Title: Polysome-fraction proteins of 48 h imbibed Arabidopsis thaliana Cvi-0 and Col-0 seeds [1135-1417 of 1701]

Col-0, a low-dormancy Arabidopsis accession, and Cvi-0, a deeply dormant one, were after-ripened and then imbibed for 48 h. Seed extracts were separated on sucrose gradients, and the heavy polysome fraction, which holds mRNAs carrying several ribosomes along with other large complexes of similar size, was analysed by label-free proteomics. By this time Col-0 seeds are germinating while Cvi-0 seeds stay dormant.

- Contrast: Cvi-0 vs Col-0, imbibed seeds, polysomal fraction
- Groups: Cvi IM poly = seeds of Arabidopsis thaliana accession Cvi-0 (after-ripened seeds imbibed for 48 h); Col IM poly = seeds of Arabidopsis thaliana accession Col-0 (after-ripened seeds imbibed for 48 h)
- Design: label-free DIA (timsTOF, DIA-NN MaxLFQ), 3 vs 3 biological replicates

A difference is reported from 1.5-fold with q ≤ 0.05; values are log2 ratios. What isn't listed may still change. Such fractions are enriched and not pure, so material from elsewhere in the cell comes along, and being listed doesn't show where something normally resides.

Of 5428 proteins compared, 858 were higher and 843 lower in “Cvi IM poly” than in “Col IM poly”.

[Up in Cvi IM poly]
Gene name	Protein	Log2 ratio	Same direction in
PPT1	Phosphoenolpyruvate/phosphate translocator 1, chloroplastic	+1.4	3/3
TPS11	Probable alpha,alpha-trehalose-phosphate synthase [UDP-forming] 11	+1.4	3/3
AIM1	Peroxisomal fatty acid beta-oxidation multifunctional protein AIM1	+1.4	3/3
TIC62	Protein TIC 62, chloroplastic	+1.4	3/3
UBA2A	UBP1-associated protein 2A	+1.4	3/3
PDP3	PWWP domain-containing protein 3	+1.4	3/3
MON1	Vacuolar fusion protein MON1 homolog	+1.4	3/3
PGIC	Glucose-6-phosphate isomerase, cytosolic	+1.4	3/3
At2g36670	Eukaryotic aspartyl protease family protein	+1.4	3/3
CYP81D8	Cytochrome P450, family 81, subfamily D, polypeptide 8	+1.4	3/3
FTSH8	ATP-dependent zinc metalloprotease FTSH 8, chloroplastic	+1.4	3/3
FKBP62	Peptidyl-prolyl cis-trans isomerase FKBP62	+1.4	3/3
TPT	Triose phosphate/phosphate translocator TPT, chloroplastic	+1.4	3/3
SDH7B	Succinate dehydrogenase subunit 7B, mitochondrial	+1.4	3/3
At4g36210	Transmembrane/coiled-coil protein (DUF726)	+1.3	3/3
AAO3	Abscisic-aldehyde oxidase	+1.3	3/3
RKF3	Probable LRR receptor-like serine/threonine-protein kinase RKF3	+1.3	3/3
AKR4C8	Aldo-keto reductase family 4 member C8	+1.3	3/3
AT2S2/AT2S3	2S seed storage protein 2	+1.3	3/3
At1g71350	Eukaryotic translation initiation factor SUI1 family protein	+1.3	3/3
LTA2	Dihydrolipoyllysine-residue acetyltransferase component 4 of pyruvate dehydrogenase complex, chloroplastic	+1.3	3/3
VPS2.1	Vacuolar protein sorting-associated protein 2 homolog 1	+1.3	3/3
UBC35/UBC36	Ubiquitin-conjugating enzyme E2 35	+1.3	3/3
CBSDUF3	DUF21 domain-containing protein At2g14520	+1.3	3/3
GULLO5	L-gulonolactone oxidase 5	+1.3	3/3
SDR3a	Short-chain dehydrogenase reductase 3a	+1.3	3/3
NCER2	Neutral ceramidase 2	+1.3	3/3
At1g47840	Hexokinase-like 1 protein	+1.3	3/3
AL7/AL6	PHD finger protein ALFIN-LIKE 7	+1.3	3/3
SWIB2	Expressed protein	+1.3	3/3
SOX	Sulfite oxidase	+1.3	3/3
ALDH2C4	Aldehyde dehydrogenase family 2 member C4	+1.3	3/3
At1g52510	Alpha/beta-Hydrolases superfamily protein	+1.3	2/2
XTH11	Probable xyloglucan endotransglucosylase/hydrolase protein 11	+1.3	3/3
PFK2	ATP-dependent 6-phosphofructokinase 2	+1.3	3/3
DDI1	Protein DNA-DAMAGE INDUCIBLE 1	+1.3	3/3
At5g22100	Probable RNA 3'-terminal phosphate cyclase-like protein	+1.3	2/2
At1g11930	Pyridoxal phosphate homeostasis protein	+1.3	3/3
TIC55	Protein TIC 55, chloroplastic	+1.3	3/3
PAC1	Proteasome subunit alpha type-4-A	+1.3	3/3
MOS11	Protein MODIFIER OF SNC1 11	+1.3	3/3
ACH2	Acyl-CoA hydrolase 2	+1.3	3/3
At2g12400	Plasma membrane fusion protein	+1.3	3/3
RPN13	26S proteasome regulatory subunit RPN13	+1.3	3/3
NCA1	Protein NCA1	+1.3	3/3
AAE13	Malonate--CoA ligase	+1.3	3/3
PEPR1	Leucine-rich repeat receptor-like protein kinase PEPR1	+1.3	3/3
ACLB-2	ATP-citrate synthase beta chain protein 2	+1.3	3/3
FLA16	Fasciclin-like arabinogalactan protein 16	+1.3	3/3
PDIL1-1	Protein disulfide isomerase-like 1-1	+1.3	3/3
TOM2A	Tobamovirus multiplication protein 2A	+1.3	3/3
NOF1	Protein NUCLEOLAR FACTOR 1	+1.3	3/3
MDH9.17	BRISC and BRCA1-A complex member 2	+1.3	3/3
LGALDH	L-galactose dehydrogenase	+1.3	3/3
At3g55605	At3g55605	+1.3	3/3
At1g54290	Protein translation factor SUI1 homolog 2	+1.3	3/3
RLP51	Receptor-like protein 51	+1.3	3/3
ALAAT1	Alanine aminotransferase 1, mitochondrial	+1.3	3/3
GSTF2/GSTF3	Glutathione S-transferase F2	+1.3	3/3
MOP10.2	AT5g05480/MOP10_2	+1.3	3/3
At1g75420	Glycosyltransferase	+1.3	3/3
SEI1	Seipin-1	+1.3	3/3
NAGK	Acetylglutamate kinase, chloroplastic	+1.3	3/3
WDL5	Protein WVD2-like 5	+1.3	3/3
ATEH1	soluble epoxide hydrolase	+1.3	3/3
DTX13	Protein DETOXIFICATION 13	+1.3	3/3
ALDH6B2	Methylmalonate-semialdehyde dehydrogenase [acylating], mitochondrial	+1.3	3/3
IVD	Isovaleryl-CoA dehydrogenase, mitochondrial	+1.3	3/3
F26K9_160	AT3g62730/F26K9_160	+1.3	3/3
DEGP8	Protease Do-like 8, chloroplastic	+1.3	3/3
PMES	Protein phosphatase methylesterase 1	+1.3	3/3
At3g17770	At3g17770	+1.3	3/3
OEP61	Outer envelope protein 61	+1.3	3/3
HSP70-10	Heat shock 70 kDa protein 10, mitochondrial	+1.3	3/3
At1g57720	Probable elongation factor 1-gamma 2	+1.3	3/3
At1g18070	T10F20.8 protein	+1.2	3/3
At5g07830	Heparanase-like protein 1	+1.2	3/3
At4g22670	FAM10 family protein At4g22670	+1.2	3/3
PAB1	Proteasome subunit alpha type-2-A	+1.2	3/3
EXPA13	Expansin-A13	+1.2	3/3
At1g04830	Ypt/Rab-GAP domain of gyp1p superfamily protein	+1.2	3/3
TSN1	Ribonuclease TUDOR 1	+1.2	3/3
IYO	Transcriptional elongation regulator MINIYO	+1.2	3/3
At5g44310	Late embryogenesis abundant protein (LEA) family protein	+1.2	3/3
At3g17520	Late embryogenesis abundant protein (LEA) family protein	+1.2	3/3
At3g50940	AAA-ATPase At3g50940	+1.2	3/3
TT10	Laccase-15	+1.2	3/3
RUBY	Aldehyde oxidase GLOX	+1.2	3/3
TOPTELOMERE.1	Retinal-binding protein	+1.2	3/3
NUDT19	Nudix hydrolase 19, chloroplastic	+1.2	3/3
GAPA1/GAPA2	Glyceraldehyde-3-phosphate dehydrogenase GAPA1, chloroplastic	+1.2	3/3
SUC4	Sucrose transport protein SUC4	+1.2	3/3
AGT2	Alanine--glyoxylate aminotransferase 2 homolog 1, mitochondrial	+1.2	3/3
RGGB/RGGC	RGG repeats nuclear RNA binding protein B	+1.2	3/3
At3g11930	AT3G11930 protein	+1.2	3/3
GSTU20	Glutathione S-transferase U20	+1.2	3/3
FTSH10	ATP-dependent zinc metalloprotease FTSH 10, mitochondrial	+1.2	3/3
TSN2	Ribonuclease TUDOR 2	+1.2	3/3
AQI	N-acyl-aliphatic-L-amino acid amidohydrolase	+1.2	3/3
At1g75280	Isoflavone reductase homolog P3	+1.2	3/3
At1g36730	Probable eukaryotic translation initiation factor 5-1	+1.2	3/3
At5g14590	Isocitrate dehydrogenase [NADP], chloroplastic/mitochondrial	+1.2	3/3
PILS3	Protein PIN-LIKES 3	+1.2	3/3
AAE17	Probable acyl-activating enzyme 17, peroxisomal	+1.2	3/3
At5g13560	At5g13560	+1.2	3/3
At4g30310	FGGY carbohydrate kinase domain-containing protein	+1.2	3/3
EXL1	Protein EXORDIUM-like 1	+1.2	3/3
STP1	Sugar transport protein 1	+1.2	3/3
NHL2	NDR1/HIN1-like protein 2	+1.2	3/3
PRXIIE	Peroxiredoxin-2E, chloroplastic	+1.2	3/3
PAE1/PAE2	Proteasome subunit alpha type-5-A	+1.2	3/3
PEP	RNA-binding KH domain-containing protein PEPPER	+1.2	3/3
GLP4	Germin-like protein subfamily 2 member 1	+1.2	3/3
LEA7	Late embryogenesis abundant protein 7	+1.2	3/3
PAF1	Proteasome subunit alpha type-1-A	+1.2	3/3
LTA3	Dihydrolipoyllysine-residue acetyltransferase component 1 of pyruvate dehydrogenase complex, mitochondrial	+1.2	3/3
FUC1	Alpha-L-fucosidase 1	+1.2	3/3
UGE5	UDP-glucose 4-epimerase 5	+1.2	2/2
At3g21390	Mitochondrial thiamine diphosphate carrier 1	+1.2	3/3
HGL1	Heteroglycan glucosidase 1	+1.2	3/3
PRXIIB	Peroxiredoxin-2B	+1.2	3/3
At3g25545	AT3g25550/MWL2_17	+1.2	3/3
ALY1	THO complex subunit 4A	+1.2	3/3
At4g17550	Putative glycerol-3-phosphate transporter 4	+1.2	3/3
At1g67420	Zn-dependent exopeptidases superfamily protein	+1.2	3/3
PHT2-1	Inorganic phosphate transporter 2-1, chloroplastic	+1.2	3/3
LYM1	LysM domain-containing GPI-anchored protein 1	+1.2	3/3
At5g14720	Protein kinase superfamily protein	+1.2	3/3
GRF2	14-3-3-like protein GF14 omega	+1.2	3/3
RANBP1C	Ran-binding protein 1 homolog c	+1.2	3/3
SKS6	SKU5-similar 6	+1.2	3/3
AAE3	Oxalate--CoA ligase	+1.2	3/3
RRA2	Arabinosyltransferase RRA2	+1.2	3/3
HPR3	Glyoxylate/hydroxypyruvate reductase HPR3	+1.1	3/3
FPS2	Farnesyl pyrophosphate synthase 2	+1.1	3/3
At2g21250	NAD(P)-linked oxidoreductase superfamily protein	+1.1	3/3
RP2	Pyruvate, phosphate dikinase regulatory protein 2	+1.1	3/3
BPA1	Binding partner of ACD11 1	+1.1	3/3
At4g32920	Glycine-rich protein	+1.1	3/3
At5g11900	Translation machinery-associated protein 22	+1.1	3/3
UGT71B2	UDP-glycosyltransferase 71B2	+1.1	3/3

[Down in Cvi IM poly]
Gene	Description	Log2 ratio	Same direction in
At5g19485	Translation initiation factor eIF2B subunit gamma	-1.4	3/3
SLP2	Shewanella-like protein phosphatase 2	-1.4	3/3
GET3C	ATPase GET3C	-1.4	3/3
FQR1	NAD(P)H dehydrogenase (quinone) FQR1	-1.4	2/2
ENODL17	Early nodulin-like protein 17	-1.4	3/3
At4g30990	ARM repeat superfamily protein	-1.4	3/3
FUT1	Galactoside 2-alpha-L-fucosyltransferase	-1.4	3/3
PEX11A	Peroxisomal membrane protein 11A	-1.4	2/2
LPA1	Protein LOW PSII ACCUMULATION 1, chloroplastic	-1.4	3/3
RH57	DEAD-box ATP-dependent RNA helicase 57	-1.4	3/3
At4g28200	At4g28200	-1.4	2/2
RPL10AB	Large ribosomal subunit protein uL1y	-1.4	3/3
APS1	Glucose-1-phosphate adenylyltransferase small subunit, chloroplastic	-1.4	3/3
NRPB1	DNA-directed RNA polymerase II subunit RPB1	-1.4	3/3
RZ1A	Glycine-rich RNA-binding protein RZ1A	-1.4	2/2
PAE12	Pectin acetylesterase 12	-1.4	3/3
At3g07300	Translation initiation factor eIF2B subunit beta	-1.4	3/3
BAG7	BAG family molecular chaperone regulator 7	-1.4	3/3
CLPR4	ATP-dependent Clp protease proteolytic subunit-related protein 4, chloroplastic	-1.4	3/3
ARP9	Actin-related protein 9	-1.4	3/3
At5g15680	ARM repeat superfamily protein	-1.4	3/3
CYTB5-B	Cytochrome b5 isoform B	-1.4	3/3
PAC	Protein PALE CRESS, chloroplastic	-1.4	2/2
MS3	5-methyltetrahydropteroyltriglutamate--homocysteine methyltransferase 3, chloroplastic	-1.4	3/3
MQD19.19	Aluminum induced protein with YGL and LRDR motifs	-1.4	3/3
At5g23575	AT5g08500/MAH20_6	-1.4	3/3
JAL4	Jacalin-related lectin 4	-1.4	3/3
LYSA1/LYSA2	Diaminopimelate decarboxylase 1, chloroplastic	-1.4	3/3
SUN1	SUN domain-containing protein 1	-1.4	3/3
P4H4	Probable prolyl 4-hydroxylase 4	-1.4	3/3
KJC1	ADP-glucose pyrophosphorylase family protein	-1.4	3/3
At3g59020	Importin beta-like SAD2 homolog	-1.4	3/3
TRS120	Trafficking protein particle complex II-specific subunit 120 homolog	-1.4	3/3
At5g65520	Tetratricopeptide repeat (TPR)-like superfamily protein	-1.4	3/3
U2B''	U2 small nuclear ribonucleoprotein B''	-1.4	3/3
FER1	Ferritin-1, chloroplastic	-1.4	3/3
At2g37990	Ribosome biogenesis regulatory protein homolog	-1.4	3/3
NOT1	Transcription regulator	-1.4	3/3
MRB17.4	AT5g54540/MRB17_4	-1.4	2/2
RPL17A	Large ribosomal subunit protein uL22z	-1.4	3/3
F21O3.19	2Fe-2S ferredoxin-like superfamily protein	-1.4	3/3
At4g23620	Ribosomal protein L25/Gln-tRNA synthetase, anti-codon-binding domain-containing protein	-1.4	3/3
RPT4B/RPT4A	26S proteasome regulatory subunit S10B homolog B	-1.4	3/3
IQD32	Protein IQ-DOMAIN 32	-1.4	3/3
AKHSDH2	Bifunctional aspartokinase/homoserine dehydrogenase 2, chloroplastic	-1.4	3/3
rps18	Small ribosomal subunit protein bS18c	-1.4	3/3
At3g19950	E3 ubiquitin-protein ligase RING1-like	-1.4	3/3
CYP97C1	Carotene epsilon-monooxygenase, chloroplastic	-1.4	2/2
At4g22740	AT4g22740/T12H17_130	-1.4	2/2
WDS	WD repeat-containing protein WDS homolog	-1.4	3/3
WDR12	Ribosome biogenesis protein WDR12 homolog	-1.4	3/3
RPL38A	Large ribosomal subunit protein eL38z/eL38y	-1.4	3/3
At5g11730	At5g11730	-1.4	3/3
At3g55800	Sedoheptulose-1,7-bisphosphatase, chloroplastic	-1.4	3/3
PHT4;4	Ascorbate transporter, chloroplastic	-1.4	3/3
RABA4B	Ras-related protein RABA4b	-1.4	3/3
At3g12860	Nucleolar protein 56	-1.4	3/3
RABA2A	Ras-related protein RABA2a	-1.4	3/3
At2g40313	Autophagy-like protein	-1.3	2/2
At2g16660	At2g16660/T24I21.7	-1.3	3/3
At5g28220	ER membrane protein complex subunit 2	-1.3	3/3
PCP-LIKE	Small nuclear ribonucleoprotein E	-1.3	3/3
RPS3AA	Small ribosomal subunit protein eS1z	-1.3	3/3
KEG	E3 ubiquitin-protein ligase KEG	-1.3	3/3
SAHH1/SAHH2	Adenosylhomocysteinase 1	-1.3	3/3
RGTA1	Geranylgeranyl transferase type-2 subunit alpha 1	-1.3	3/3
RABA2C	Ras-related protein RABA2c	-1.3	3/3
BT1	Adenine nucleotide transporter BT1, chloroplastic/mitochondrial	-1.3	3/3
BCHC2	BEACH domain-containing protein C2	-1.3	3/3
UREG	Urease accessory protein G	-1.3	3/3
At1g60770	Large ribosomal subunit protein mL101 (rPPR4)	-1.3	3/3
RPL21M	Large ribosomal subunit protein bL21m	-1.3	3/3
petC	Cytochrome b6-f complex iron-sulfur subunit, chloroplastic	-1.3	3/3
At5g56260	Putative 4-hydroxy-4-methyl-2-oxoglutarate aldolase 3	-1.3	3/3
CYP71B26	Cytochrome P450 71B26	-1.3	2/2
PES	Pescadillo homolog	-1.3	3/3
COG4	Conserved oligomeric Golgi complex subunit 4	-1.3	3/3
DGS1	Protein DGS1, mitochondrial	-1.3	3/3
At5g13360	Auxin-responsive GH3 family protein	-1.3	3/3
EDD1	Glycine--tRNA ligase, chloroplastic/mitochondrial 2	-1.3	2/2
TOC33	Translocase of chloroplast 33, chloroplastic	-1.3	3/3
TPS22	Terpenoid synthase 22	-1.3	2/2
At5g10920	Argininosuccinate lyase, chloroplastic	-1.3	3/3
PPOX1	Protoporphyrinogen oxidase 1, chloroplastic	-1.3	2/2
RPS20A/RPS20B	Small ribosomal subunit protein uS10z/uS10x	-1.3	3/3
QUA3	Probable pectin methyltransferase QUA3	-1.3	3/3
RPT1A	26S proteasome regulatory subunit 7 homolog A	-1.3	3/3
At1g02150	Pentatricopeptide repeat-containing protein At1g02150	-1.3	3/3
TASH3	SH3 domain-containing protein	-1.3	3/3
At3g15610	Serine-threonine kinase receptor-associated protein	-1.3	3/3
RH26	DEAD-box ATP-dependent RNA helicase 26	-1.3	3/3
RPS26C	Small ribosomal subunit protein eS26x	-1.3	3/3
At3g27230	At3g27230	-1.3	3/3
At1g26750	Small ribosomal subunit protein mS23	-1.3	3/3
BOP1	Ribosome biogenesis protein BOP1 homolog	-1.3	3/3
MFB13.23	Leucine-rich repeat (LRR) family protein	-1.3	3/3
At1g23170	Uncharacterized protein	-1.3	3/3
T20N10_10	Ribosomal protein L1p/L10e family	-1.3	3/3
At1g63810	Nucleolar protein	-1.3	3/3
MDAR2	Monodehydroascorbate reductase 2	-1.3	3/3
UKL2	Uridine/cytidine kinase UKL1, chloroplastic	-1.3	3/3
ADF10	Actin-depolymerizing factor 10	-1.3	3/3
RNR2A	Ribonucleoside-diphosphate reductase small chain A	-1.3	2/2
HEMC	Porphobilinogen deaminase, chloroplastic	-1.3	3/3
NRPB7	DNA-directed RNA polymerase II subunit 7	-1.3	2/2
RPL6C/RPL6B/RPL6A	Large ribosomal subunit protein eL6x	-1.3	3/3
SUR1	S-alkyl-thiohydroximate lyase SUR1	-1.3	3/3
RPS10A	Small ribosomal subunit protein eS10z	-1.3	3/3
At3g18240	AT3g18240	-1.3	3/3
PVA13	Vesicle-associated protein 1-3	-1.3	3/3
At3g27390	Uncharacterized membrane protein At3g27390	-1.3	3/3
TUBG1/TUBG2	Tubulin gamma-1 chain	-1.3	3/3
NOC4	Protein NUCLEOLAR COMPLEX ASSOCIATED 4	-1.3	2/2
VPS41	Vacuolar protein sorting-associated protein 41 homolog	-1.3	3/3
At3g20240	Probable mitochondrial adenine nucleotide transporter BTL1	-1.3	3/3
EMB2785	Elongation factor family protein	-1.3	3/3
CHR17/CHR11	ISWI chromatin-remodeling complex ATPase CHR17	-1.3	3/3
FKBP17-2	Peptidyl-prolyl cis-trans isomerase FKBP17-2, chloroplastic	-1.3	3/3
RFC5	Replication factor C subunit 5	-1.3	3/3
LACS6	Long chain acyl-CoA synthetase 6, peroxisomal	-1.3	3/3
PME3	Pectinesterase/pectinesterase inhibitor 3	-1.3	3/3
CAT2	Catalase-2	-1.3	3/3
PEX5	Peroxisome biogenesis protein 5	-1.3	3/3
UPL1/UPL2	E3 ubiquitin-protein ligase UPL1	-1.3	3/3
INT1	Inositol transporter 1	-1.2	2/2
TMN4	Transmembrane 9 superfamily member 4	-1.2	3/3
FAX1	Protein FATTY ACID EXPORT 1, chloroplastic	-1.2	3/3
TOM20-3	Mitochondrial import receptor subunit TOM20-3	-1.2	3/3
CIPK12	CBL-interacting serine/threonine-protein kinase 12	-1.2	2/2
RECA	DNA repair protein recA homolog 1, chloroplastic	-1.2	3/3
ATR1	NADPH--cytochrome P450 reductase 1	-1.2	3/3
ARO2	Armadillo repeat only 2	-1.2	2/2
CPN60B2	Chaperonin 60 subunit beta 2, chloroplastic	-1.2	3/3
At2g37230	Large ribosomal subunit protein mL102 (rPPR5)	-1.2	3/3
At1g23280	Protein MAK16 homolog	-1.2	3/3
PRP8A	Pre-mRNA-processing-splicing factor 8A	-1.2	3/3
RPS20B	Small ribosomal subunit protein uS10y	-1.2	3/3
RPS27A/RPS27B	Small ribosomal subunit protein eS27z	-1.2	3/3
STP4	Sugar transport protein 4	-1.2	3/3
TON2	Probable serine/threonine-protein phosphatase 2A regulatory subunit B'' subunit TON2	-1.2	3/3
At3g01790	At1g01640	-1.2	3/3
CPN60B1/CPN60B2	Chaperonin 60 subunit beta 1, chloroplastic	-1.2	3/3